HILIC positive-mode polar metabolites in venous whole blood of adult women collected on volumetric microsamplers

Venous EDTA blood from adult women in a pregnancy-related cohort was sampled with 10 µL volumetric absorptive microsamplers, dried, extracted with water and acetonitrile, and analysed by untargeted hydrophilic-interaction LC-MS in positive ion mode. HILIC retains polar compounds such as amino acids, nucleotides and small amines, and whole blood includes red-cell contents that plasma lacks.

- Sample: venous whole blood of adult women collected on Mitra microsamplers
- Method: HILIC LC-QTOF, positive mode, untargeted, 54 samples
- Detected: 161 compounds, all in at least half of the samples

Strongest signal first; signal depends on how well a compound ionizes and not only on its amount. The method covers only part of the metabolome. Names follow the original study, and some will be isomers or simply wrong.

1. Choline
2. Betaine or Valine or Norvaline
3. Proline
4. Carnitine
5. Creatine
6. Glutamine
7. LPC 16:0
8. Hypoxanthine
9. Glutamic acid
10. Leucine or Norleucine
11. Creatinine
12. Histidine
13. PC O-16:0/2:0
14. Alanine
15. Sarcosine
16. Isoleucine
17. Tyrosine
18. Deoxycarnitine
19. CAR 16:0
20. Citrulline
21. O-Acetylcarnitine
22. Phenylalanine
23. Asparagine
24. Ornithine
25. Lysine
26. Taurine
27. Allothreonine or Threonine or Homoserine; detected in 53 of 54
28. Cholesterol
29. Tryptophan
30. Nicotinamide
31. Dimethylglycine
32. CAR 8:0
33. AMP
34. PC O-16:0/20:5
35. 1-Aminocyclopropanecarboxylic acid
36. Arginine
37. Prolylglycine
38. 5-Aminolevulinic acid; detected in 39 of 54
39. Methionine
40. 2-Aminoisobutyric acid or Gamma-aminobutyric acid; detected in 53 of 54
41. PC O-16:0/22:6
42. Inosine
43. 1-Methylhistidine
44. cis-4-Hydroxyproline; detected in 39 of 54
45. POVPC
46. PC O-16:0/20:4
47. Pipecolic acid
48. Uric acid
49. Guanidoacetic acid
50. CAR 12:0
51. NAD+
52. IMP
53. N6,N6,N6-Trimethyllysine
54. Ophthalmic acid
55. Phosphoethanolamine
56. Phenylacetylglutamine
57. Pyroglutamic acid
58. Trigonelline
59. beta-Alanine
60. LPA 18:1; detected in 53 of 54
61. Kynurenine
62. Adenine
63. Biliverdin
64. Carnosine
65. Theobromine or Theophylline or Paraxanthine
66. 1-Methylnicotinamide
67. N-Acetylasparagine
68. Glutathione
69. Asymmetric dimethylarginine
70. Phosphorylcholine
71. 1-Methyladenosine
72. Glutarylcarnitine; detected in 47 of 54
73. Phosphocreatine
74. PAF C-18 or Butanoyl-PAF
75. Aminoadipic acid
76. Xanthine
77. Glycine
78. Hydroxybenzaldehyde
79. 2-Phosphoglyceric acid
80. Glycocholic acid; detected in 49 of 54
81. Allantoin
82. Cysteinesulfinic acid
83. Malic acid
84. N-Acetylhexosamine
85. Histidinol
86. Octopamine
87. Dodecanedioic acid; detected in 52 of 54
88. DOPA; detected in 44 of 54
89. Histamine
90. Trimethylamine
91. Cytidine 2',3'-cyclic phosphate; detected in 53 of 54
92. N-Acetylputrescine
93. Guanidinosuccinic acid
94. Pantothenic acid
95. Caffeine; detected in 42 of 54
96. Normetanephrine; detected in 47 of 54
97. Kynurenic acid
98. Hypotaurine
99. Phenylglycine; detected in 52 of 54
100. Cytosine
101. 5'-Deoxyadenosine
102. 3-Hydroxy-3-methylglutaryl-CoA; detected in 42 of 54
103. N-alpha-Acetyllysine; detected in 32 of 54
104. Galactosamine or Mannosamine
105. Nicotinamide mononucleotide
106. Cysteic acid
107. CDP-choline; detected in 40 of 54
108. 2-Aminothiazoline-4-carboxylic acid
109. N-Methylglutamic acid
110. Glucosamine
111. Succinic acid; detected in 53 of 54
112. Melatonin
113. Glucuronolactone; detected in 53 of 54
114. Methylthioadenosine
115. N-Acetylproline
116. S-Adenosylhomocysteine; detected in 48 of 54
117. N-Acetylmethionine
118. Taurodeoxycholic acid; detected in 42 of 54
119. O-Acetylserine
120. Quinaldic acid
121. MG 20:4; detected in 31 of 54
122. CMP; detected in 50 of 54
123. Palmitoylethanolamide
124. Cortisol; detected in 53 of 54
125. 5-Hydroxylysine; detected in 40 of 54
126. Anserine
127. 4-Acetamidobutanoic acid; detected in 53 of 54
128. N-Acetylserine
129. Heptylparaben; detected in 47 of 54
130. N-Acetylalanine
131. Mono(2-ethyl-5-carboxypentyl) phthalate
132. Monoisodecyl phthalate
133. Citric acid; detected in 46 of 54
134. Deoxyadenosine
135. S-Hexylglutathione
136. 4-Aminobenzoic acid or Anthranilic acid or Methylpicolinate
137. N-Acetylleucine
138. Hippuric acid; detected in 50 of 54
139. Sorbic acid; detected in 49 of 54
140. Diaminopimelic acid; detected in 41 of 54
141. Deoxyinosine
142. 4-Pyridoxic acid; detected in 41 of 54
143. Cystine; detected in 47 of 54
144. N-Acetylglycine; detected in 33 of 54
145. Biopterin; detected in 53 of 54
146. Glucosaminic acid; detected in 38 of 54
147. Cysteine; detected in 47 of 54
148. 2-Hydroxypyridine
149. 4-Hydroxyphenylglycine; detected in 39 of 54
150. Lumichrome
151. Dihydrouracil; detected in 38 of 54
152. Cystathionine; detected in 36 of 54
153. Mevalolactone
154. O-Succinylhomoserine
155. Xanthurenic acid; detected in 35 of 54
156. N-Acetyl-S-(4-hydroxy-2-buten-1-yl)cysteine or N-Acetyl-S-(2-hydroxy-3-butenyl)cysteine; detected in 35 of 54
157. Riboflavin; detected in 31 of 54
158. 4-Hydroxybenzophenone
159. Xanthosine; detected in 45 of 54
160. Hydroxykynurenine; detected in 31 of 54
161. N-Formylmethionine; detected in 43 of 54

Choline, amino acids (proline, glutamine, glutamate, leucine), carnitine and creatine rank highest. Intracellular metabolites typical of red cells, such as hypoxanthine, AMP, IMP and NAD+, are readily detected, reflecting the cellular fraction of whole blood. Thiols such as glutathione can oxidize during drying, so their apparent levels in dried samples may understate the fresh state.